**PFDN1 (Prefoldin subunit 1) in Macaca fascicularis [G7P8G2]**

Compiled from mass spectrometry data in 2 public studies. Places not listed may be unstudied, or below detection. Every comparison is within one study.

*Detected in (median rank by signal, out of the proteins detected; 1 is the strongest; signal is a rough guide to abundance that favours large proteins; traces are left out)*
- spinal cord — rank 2400 of 5200 (1 study)
- cerebral cortex — rank 2900 of 5300 (1 study)

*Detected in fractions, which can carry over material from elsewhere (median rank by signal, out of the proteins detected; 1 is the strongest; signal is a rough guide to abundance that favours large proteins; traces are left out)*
- cerebral cortex, synaptosomes — rank 1200 of 7900 (1 study)